Small molecules identified in cooked beef liver with onion from the Amazon region

A dish of cow liver cooked with onion, eaten in the Amazon region, was sampled in a survey of foods along an urbanization gradient. It was extracted in ethanol and analysed by reversed-phase liquid chromatography with tandem mass spectrometry in positive ion mode. Compounds were named by matching fragment spectra to libraries, so the list is short and far from complete.

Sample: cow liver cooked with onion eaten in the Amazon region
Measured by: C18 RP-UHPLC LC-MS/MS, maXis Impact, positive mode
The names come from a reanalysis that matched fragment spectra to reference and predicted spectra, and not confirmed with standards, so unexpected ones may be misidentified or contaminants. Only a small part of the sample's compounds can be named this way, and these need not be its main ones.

Glycerophosphocholine
Glycocholic acid
Glycodeoxycholic acid
Phenylalanine
Tryptophan

The glycine-conjugated bile acids glycocholic and glycodeoxycholic acid point to the liver itself, which makes and stores bile acids; cattle conjugate a large share of their bile acids with glycine. Glycerophosphocholine, a breakdown product of phosphatidylcholine, is plentiful in animal tissues.